**CHLRE_02g107050v5 (AAA+ ATPase domain-containing protein) in Chlamydomonas reinhardtii**

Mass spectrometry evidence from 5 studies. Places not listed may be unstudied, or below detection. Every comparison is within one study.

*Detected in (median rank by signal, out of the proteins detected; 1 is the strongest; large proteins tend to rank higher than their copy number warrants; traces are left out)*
- cultured cells  no. 3900 of 7100 (3 studies, 2200 to 4200)

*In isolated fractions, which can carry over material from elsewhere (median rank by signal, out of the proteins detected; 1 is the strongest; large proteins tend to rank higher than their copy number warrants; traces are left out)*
- cultured cells, cilia  no. 20 of 820 (1 study)
- cilia  no. 190 of 1100 (1 study)